mad1l1, Mitotic spindle assembly checkpoint protein MAD1, Danio rerio

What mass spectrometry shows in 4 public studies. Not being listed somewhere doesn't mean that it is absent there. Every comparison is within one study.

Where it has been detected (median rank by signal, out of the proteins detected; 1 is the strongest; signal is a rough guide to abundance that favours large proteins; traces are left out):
• embryo  no. 930 of 3800 (1 study)
• atrium  no. 3400 of 5300 (1 study)
• liver  no. 3600 of 5200 (1 study)
• larval trunk  no. 4400 of 6800 (1 study)